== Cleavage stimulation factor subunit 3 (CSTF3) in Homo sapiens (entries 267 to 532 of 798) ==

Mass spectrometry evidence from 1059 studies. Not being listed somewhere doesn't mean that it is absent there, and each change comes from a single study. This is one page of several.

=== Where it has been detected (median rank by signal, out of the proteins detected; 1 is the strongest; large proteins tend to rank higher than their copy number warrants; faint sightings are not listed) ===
- GP2d cells; rank 1800 of 6200 (1 study)
- organotypic epidermis; rank 1800 of 6700 (1 study)
- MDA-MB-435 cells; rank 1000 of 2000 (1 study)
- MCF10A cells; rank 1800 of 6000 (8 studies, middle half 1500 to 1900)
- MNT-1 cells; rank 1700 of 5800 (2 studies, 1500 to 2000)
- MV4-11 cells; rank 1800 of 6300 (6 studies, 1100 to 1900)
- peripheral blood mononuclear cells; rank 1800 of 5900 (5 studies, 1100 to 3000)
- ME-1 cells; rank 1700 of 5800 (1 study)
- iPSC-derived microglia; rank 1900 of 6700 (2 studies, 1400 to 2400)
- SEM cells; rank 2100 of 8100 (1 study)
- melanoma; rank 2000 of 7400 (2 studies, 1700 to 2300)
- tumor; rank 1800 of 6200 (1 study)
- A549 cells; rank 1800 of 6400 (24 studies, middle half 1400 to 2200)
- SCC-25 cells; rank 1300 of 3300 (1 study)
- THP-1 cells (Homo sapiens with Semliki Forest virus); rank 1600 of 4900 (1 study)
- UT-7 cells; rank 1800 of 5900 (1 study)
- lymphoma cell lines; rank 2200 of 9100 (1 study)
- transplanted colon organoids; rank 1600 of 4700 (1 study)
- HD-MB03 cells; rank 1500 of 4300 (2 studies)
- PC-3 cells; rank 1800 of 5800 (10 studies, middle half 1400 to 1900)
- MCF-7 cells; rank 1600 of 4700 (29 studies, middle half 1100 to 2000)
- OCI-AML2 cells; rank 1700 of 5200 (2 studies, 1200 to 2200)
- OCI-AML5 cells; rank 1800 of 5900 (1 study)
- placenta barrier model; rank 2000 of 7000 (1 study)
- SCaBER cells; rank 1700 of 5400 (1 study)
- N/TERT keratinocytes; rank 1600 of 4700 (1 study)
- iPSC-derived astrocytes; rank 1900 of 6800 (4 studies, 1600 to 3400)
- endothelial cells; rank 1500 of 4300 (1 study)
- DKFZ-BT40 cells; rank 1800 of 5600 (1 study)
- Mono-Mac-6 cells; rank 1800 of 6000 (1 study)
- neuroblastoma cells; rank 1500 of 3800 (1 study)
- CD4+ CAR-T cells; rank 1700 of 5100 (1 study)
- imBMEP-A cells; rank 1400 of 3500 (1 study)
- A431/CCKBR cells; rank 1400 of 3500 (1 study)
- iPSC-derived cardiomyocyte differentiation culture; rank 1600 of 4400 (1 study)
- differentiated neurons; rank 1400 of 3200 (1 study)
- UM-UC-3 cells; rank 1500 of 4100 (2 studies, 1100 to 2000)
- LN-229 cells; rank 1300 of 2900 (1 study)
- urothelial tumor cells; rank 1500 of 3700 (1 study)
- memory T cells; rank 1800 of 5500 (1 study)
- HCT-15 cells; rank 1800 of 5400 (1 study)
- THP-1 macrophages; rank 1700 of 4900 (7 studies, 1400 to 2500)
- SK-MEL-2 cells; rank 2000 of 6600 (1 study)
- cortical plate; rank 1200 of 2600 (1 study)
- LNCaP-abl cells; rank 1100 of 1900 (1 study)
- CuFi-5 cells; rank 1500 of 3700 (1 study)
- Ishikawa cells; rank 1800 of 5400 (2 studies, 1400 to 2200)
- NB4 cells; rank 1700 of 4900 (2 studies, 1100 to 2300)
- KG-1 cells; rank 1900 of 6000 (1 study)
- SeAx cells; rank 1400 of 3500 (1 study)
- enteroids; rank 1900 of 6300 (1 study)
- lung adenocarcinoma cells; rank 2100 of 7100 (2 studies, 930 to 3200)
- H1299 cells; rank 2100 of 7300 (3 studies, 1400 to 3500)
- DKFZ-BT66 cells; rank 1900 of 5700 (1 study)
- HFF-1 cells (Homo sapiens with Human betaherpesvirus 5); rank 1700 of 5100 (1 study)
- SD-1 cells; rank 1900 of 5700 (1 study)
- glioblastoma stem cells; rank 1300 of 2900 (2 studies, 860 to 1800)
- IGROV1 cells; rank 1800 of 5200 (1 study)
- pancreatic cancer cells; rank 1900 of 6300 (3 studies, 1300 to 2800)
- 22Rv1 cells; rank 1800 of 5100 (9 studies, middle half 1600 to 2100)
- KM12SM cells; rank 2000 of 6700 (1 study)
- OE33 cells; rank 1700 of 4600 (2 studies, 1600 to 1700)
- Hs 578T cells; rank 1900 of 5600 (2 studies, 1000 to 2700)
- IMR-32 cells; rank 1400 of 3200 (1 study)
- HLE-B3 cells; rank 1700 of 4600 (1 study)
- LM3 cells; rank 1800 of 5300 (1 study)
- Expi293F cells; rank 1500 of 3400 (1 study)
- C-28/I2 cells; rank 1500 of 3800 (1 study)
- cerebral organoids; rank 2000 of 6500 (6 studies, 1500 to 3000)
- RD cells (Homo sapiens with Enterovirus A71); rank 1300 of 2600 (1 study)
- ChiPS4 cells; rank 1600 of 3900 (1 study)
- neuroepithelial stem cells; rank 1400 of 3200 (1 study)
- cholangiocytes; rank 2200 of 7500 (1 study)
- HepG2 cells; rank 2000 of 6000 (20 studies, middle half 1400 to 2300)
- AC16 cells (Homo sapiens with Severe acute respiratory syndrome coronavirus 2); rank 1700 of 4400 (1 study)
- SK-OV-3 cells; rank 1800 of 4800 (3 studies, 1300 to 2000)
- KG-1a cells; rank 2000 of 6000 (1 study)
- astrocytes; rank 1800 of 4800 (2 studies, 1400 to 2100)
- epidermis of skin equivalent; rank 1500 of 3700 (1 study)
- LPS141 cells; rank 2100 of 6600 (1 study)
- RPE1 cells; rank 1700 of 4600 (3 studies, 1600 to 2000)
- NLF cells; rank 1500 of 3600 (1 study)
- HGEK-16 gingival keratinocytes (Homo sapiens with Aggregatibacter actinomycetemcomitans); rank 1500 of 3300 (1 study)
- naive T cells; rank 1900 of 5400 (1 study)
- DU145 cells; rank 2000 of 6200 (2 studies, 2000 to 2100)
- NCI-H292 cells; rank 1200 of 2000 (1 study)
- CD8+ CAR-T cells; rank 2000 of 6400 (1 study)
- iPSC-derived midbrain dopaminergic neurons; rank 2100 of 6800 (2 studies, 1400 to 2800)
- Ramos cells; rank 1900 of 5500 (4 studies, 1300 to 3500)
- B cells; rank 1400 of 2900 (3 studies, 1300 to 1900)
- HPB-ALL cells; rank 1500 of 3200 (1 study)
- Panc-1 cells; rank 2100 of 6600 (5 studies, 1200 to 2300)
- DLD-1 cells; rank 1600 of 3800 (9 studies, middle half 1400 to 2000)
- lung tumor; rank 2000 of 5700 (4 studies, 1800 to 4200)
- pancreatic duct-like organoids; rank 1900 of 5200 (2 studies, 1600 to 2100)
- 2102Ep cells; rank 1500 of 3200 (1 study)
- HEL92.1.7 cells; rank 2000 of 5800 (1 study)
- breast; rank 2100 of 6600 (2 studies, 1400 to 2900)
- HUVEC; rank 2100 of 6500 (5 studies, 940 to 2400)
- cardiac organoids; rank 1900 of 5200 (2 studies, 1400 to 2500)
- HBEC3-KT cells; rank 1800 of 4600 (1 study)
- HepAD38 cells; rank 1700 of 4400 (1 study)
- ES-2 cells; rank 1800 of 4800 (1 study)
- JHOC-5 cells; rank 2200 of 6900 (2 studies, 2100 to 2300)
- hepatocyte-like cells; rank 1500 of 3300 (1 study)
- NCI-H1975 cells; rank 2000 of 5500 (2 studies, 1800 to 2100)
- AC16 cells; rank 2100 of 6500 (2 studies, 2100 to 2200)
- MUTZ-3 cells; rank 1700 of 4200 (1 study)
- BT12 cells; rank 1300 of 2400 (1 study)
- SIG-M5 cells; rank 2000 of 5800 (1 study)
- HGEK-16 gingival keratinocytes; rank 1500 of 3100 (1 study)
- LUHMES cells; rank 1800 of 4700 (2 studies, 1800 to 1900)
- AMO-1 cells; rank 1700 of 3900 (2 studies, 1500 to 1900)
- granulosa cells; rank 1900 of 5200 (2 studies, 1600 to 2300)
- PL-21 cells; rank 2000 of 5700 (1 study)
- Burkitt lymphoma tumor; rank 1900 of 4900 (1 study)
- low-grade serous ovarian carcinoma cell lines; rank 2000 of 5500 (1 study)
- iPSC-derived cardiac cells; rank 2300 of 6800 (1 study)
- pancreatic cancer cell lines; rank 1600 of 3500 (1 study)
- metastatic pancreatic ductal adenocarcinoma tumor; rank 2300 of 7000 (1 study)
- bladder cancer cell lines; rank 1900 of 4900 (1 study)
- AGS cells; rank 2000 of 5300 (3 studies, 1300 to 2200)
- cerebellum; rank 1700 of 3700 (1 study)
- iPSC-derived neurons; rank 2300 of 6800 (6 studies, 1500 to 3400)
- iPSC-derived cortical neurons; rank 2000 of 5500 (2 studies, 1400 to 2600)
- RS4;11 cells; rank 2100 of 5800 (1 study)
- CD8+ T cells; rank 1400 of 2500 (2 studies, 1300 to 1500)
- pancreatic neuroendocrine neoplasm; rank 2300 of 7000 (1 study)
- HGEK-16 gingival keratinocytes (Homo sapiens with Aggregatibacter aphrophilus); rank 1600 of 3300 (1 study)
- liver metastasis; rank 2300 of 7000 (1 study)
- VL-17A cells; rank 2200 of 6100 (1 study)
- MFM223 and MDA-MB-231 cells; rank 2300 of 6900 (1 study)
- breast cell lines; rank 1300 of 2300 (1 study)
- PNT1A cells; rank 2000 of 5300 (1 study)
- K029A cells; rank 2300 of 6600 (1 study)
- brain microvascular endothelial cells; rank 2000 of 4900 (5 studies, 1200 to 2200)
- U251 cells; rank 2100 of 5400 (3 studies, 1600 to 2400)
- HT-1080 cells; rank 1900 of 4600 (4 studies, 790 to 2100)
- midbrain organoids; rank 1900 of 4400 (2 studies, 1500 to 2300)
- WPMY-1 cells; rank 1600 of 3100 (1 study)
- HGEK-16 gingival keratinocytes (Homo sapiens with Aggregatibacter aphrophilus with Aggregatibacter actinomycetemcomitans); rank 1600 of 3300 (1 study)
- HFFF2 cells; rank 2300 of 6700 (1 study)
- P12-ICHIKAWA cells; rank 1600 of 3300 (1 study)
- proximal tubular epithelial cells; rank 2300 of 6400 (1 study)
- OE19 cells; rank 1600 of 3200 (1 study)
- cardiac endothelial cells; rank 2600 of 8400 (1 study)
- PC-3 and PC-3M cells; rank 1500 of 2600 (1 study)
- skin fibroblasts; rank 1900 of 4400 (7 studies, 1400 to 2700)
- PLB-985 cells; rank 2200 of 5900 (1 study)
- SK-MEL-28 cells; rank 3000 of 11000 (1 study)
- cardiac fibroblasts; rank 1800 of 3900 (1 study)
- LNCaP AI cells; rank 2300 of 6700 (1 study)
- pheochromocytoma cells; rank 1700 of 3600 (1 study)
- C3A cells; rank 1700 of 3400 (1 study)
- HMy2.C1R cells; rank 2500 of 7700 (1 study)
- ARPE-19 cells; rank 2300 of 6600 (2 studies, 1700 to 3000)
- HFF-1 cells; rank 2400 of 7200 (2 studies, 1900 to 3000)
- umbilical vein endothelial cells; rank 2200 of 5600 (4 studies, 1700 to 2400)
- KM12C cells; rank 2400 of 6800 (1 study)
- BE(2)-C cells; rank 2100 of 5400 (2 studies, 2000 to 2300)
- AsPC-1 cells; rank 2100 of 5300 (2 studies, 1600 to 2600)
- SW1710 cells; rank 1500 of 2500 (1 study)
- kidney cortex; rank 2300 of 6200 (1 study)
- HK-2 cells; rank 2000 of 4600 (2 studies, 1700 to 2200)
- retinal pigment epithelium; rank 2500 of 7100 (1 study)
- coronary artery smooth muscle cells; rank 1900 of 4000 (1 study)
- anterior lens capsule; rank 2200 of 5500 (1 study)
- H1792 cells; rank 1600 of 2900 (1 study)
- T cells; rank 1800 of 3700 (7 studies, 1400 to 1900)
- fibroblasts (Homo sapiens with Murine respirovirus); rank 2500 of 7300 (1 study)
- breast tumor; rank 2000 of 4400 (4 studies, 870 to 2200)
- epidermal keratinocytes; rank 1700 of 3400 (2 studies, 1400 to 2100)
- NCI-H838 cells; rank 1700 of 3100 (1 study)
- trophoblast stem cells; rank 2100 of 5200 (2 studies, 2100 to 2200)
- brain endothelial cells; rank 2800 of 8500 (1 study)
- OVCAR-8 cells; rank 2400 of 6300 (2 studies, 1600 to 3200)
- SET-2 cells; rank 2300 of 5900 (1 study)
- hepatic progenitor cells; rank 1700 of 3400 (1 study)
- CCRF-CEM cells; rank 1800 of 3600 (1 study)
- ALL-SIL cells; rank 1700 of 3300 (1 study)
- UPMM3 cells; rank 1700 of 3200 (1 study)
- kidney endothelial cells; rank 2800 of 8500 (1 study)
- NIH:OVCAR-3 cells; rank 2100 of 4900 (1 study)
- WM-266-4 cells; rank 1500 of 2500 (1 study)
- LX-2 cells; rank 2600 of 7300 (2 studies)
- HK-2 cells (Homo sapiens with Severe acute respiratory syndrome coronavirus 2); rank 2000 of 4300 (1 study)
- dentate gyrus; rank 2100 of 4900 (1 study)
- craniopharyngioma; rank 1800 of 3600 (1 study)
- lung endothelial cells; rank 2800 of 8500 (1 study)
- podocytes; rank 1600 of 2900 (1 study)
- CD3+ T cells; rank 1700 of 3100 (1 study)
- induced neurons; rank 2300 of 5900 (5 studies, 840 to 2600)
- pancreatic β-like cell spheroids; rank 1500 of 2400 (1 study)
- valve interstitial cells; rank 2700 of 7600 (1 study)
- BJ fibroblasts; rank 1500 of 2500 (1 study)
- iPSC-derived dopaminergic neurons; rank 2900 of 8800 (1 study)
- dermal fibroblasts; rank 2300 of 5800 (7 studies, 1500 to 3500)
- H4 cells; rank 2200 of 5100 (1 study)
- ovarian tumor; rank 2600 of 7300 (3 studies, 1600 to 2900)
- SUP-T1 cells; rank 1700 of 3100 (1 study)
- endothelial colony forming cells; rank 2800 of 8300 (1 study)
- HSB-2 cells; rank 1800 of 3300 (1 study)
- OCI-AML3 cells; rank 2000 of 4300 (3 studies, 870 to 2400)
- RPMI-8226 cells; rank 2400 of 6200 (2 studies, 2300 to 2600)
- SK-N-BE(2)-C cells; rank 2100 of 4700 (1 study)
- pancreatic islets; rank 2400 of 5800 (2 studies, 2200 to 2500)
- iPSC-derived macrophages; rank 2600 of 7200 (2 studies, 2400 to 2900)
- skin tumor; rank 2500 of 6500 (1 study)
- intermediate monocytes; rank 2000 of 4100 (1 study)
- intestinal epithelial cell monolayers; rank 2300 of 5500 (1 study)
- Huh-7 Lunet cells; rank 1600 of 2700 (1 study)
- OKF6/TERT1 cells; rank 2000 of 4100 (1 study)
- bronchial epithelial cells (Homo sapiens with Severe acute respiratory syndrome coronavirus 2); rank 2300 of 5400 (1 study)
- internal thoracic artery endothelial cells; rank 1700 of 3000 (1 study)
- bronchial epithelial cells; rank 2300 of 5500 (1 study)
- diffuse intrinsic pontine glioma cells; rank 1800 of 3300 (1 study)
- conventional CD4+ T cells; rank 1700 of 3000 (1 study)
- colorectal adenoma; rank 2300 of 5200 (2 studies, 2000 to 2500)
- prostate cancer organoids; rank 2600 of 7100 (1 study)
- NT2-D1 cells; rank 2200 of 4800 (1 study)
- spleen; rank 1800 of 3200 (1 study)
- liver endothelial cells; rank 2900 of 8400 (1 study)
- liver sinusoidal endothelial cells; rank 2600 of 6800 (1 study)
- choroid plexus organoids; rank 2500 of 6300 (1 study)
- exocrine pancreas; rank 2600 of 6700 (1 study)
- AML blasts; rank 2400 of 5800 (2 studies, 1400 to 3500)
- NCI-H1650 cells; rank 1800 of 3300 (1 study)
- A1847 cells; rank 2100 of 4400 (1 study)
- cancer-associated fibroblasts; rank 2600 of 6700 (2 studies, 1500 to 3700)
- SW1990 cells; rank 2700 of 7000 (1 study)
- PEER cells; rank 1900 of 3400 (1 study)
- aortic endothelial cells; rank 2500 of 6100 (2 studies, 2300 to 2700)
- regulatory T cells; rank 1800 of 3100 (1 study)
- MelJuSo cells; rank 2300 of 5000 (2 studies, 1500 to 3100)
- H4 neuroglioma cells; rank 1900 of 3500 (1 study)
- LGG275 astrocytoma cells; rank 2400 of 5300 (1 study)
- head and neck squamous cell carcinoma tumor; rank 3100 of 9200 (1 study)
- pancreas; rank 2600 of 6300 (2 studies, 1700 to 3400)
- blood outgrowth endothelial cells; rank 3000 of 8300 (1 study)
- activated CD4+ T cells; rank 1900 of 3400 (1 study)
- induced regulatory T cells; rank 1900 of 3500 (1 study)
- hematopoietic stem cells; rank 1900 of 3500 (1 study)
- kidney tubulointerstitium; rank 2700 of 6800 (1 study)
- SW48 cells; rank 1900 of 3400 (1 study)
- A-498 cells; rank 2400 of 5300 (2 studies, 2300 to 2600)
- brainstem organoids; rank 1800 of 3000 (1 study)
- BxPC-3 cells; rank 1900 of 3400 (2 studies)
- pancreatic tumor; rank 3000 of 8200 (2 studies, 2500 to 3600)
- articular chondrocytes; rank 2800 of 7200 (1 study)
- intrahepatic cholangiocarcinoma cell lines; rank 1700 of 2700 (1 study)
- iPSC-derived myoblasts; rank 2500 of 5700 (1 study)
- BJ-5ta cells; rank 2700 of 6400 (1 study)
- synovial membrane; rank 2800 of 7000 (1 study)
- colon cancer cells; rank 2600 of 6100 (1 study)
- UPMD2 cells; rank 1900 of 3200 (1 study)
- olfactory mucosa; rank 1900 of 3300 (1 study)
- bone marrow plasma cells; rank 2600 of 5900 (1 study)
- OVSAHO cells; rank 2400 of 5000 (1 study)
- brain organoids (Homo sapiens with Oropouche virus); rank 2500 of 5200 (1 study)
- iPSC-derived podocytes; rank 2000 of 3400 (1 study)
- KURAMOCHI cells; rank 2400 of 5100 (1 study)
- IMR-90 cells; rank 3000 of 7500 (1 study)
- coronary artery endothelial cells; rank 2100 of 3900 (2 studies, 1800 to 2500)
- adrenal medulla; rank 1700 of 2400 (1 study)
- pancreatic stellate cells; rank 2200 of 4200 (1 study)
- jejunal enteroids; rank 2800 of 6700 (1 study)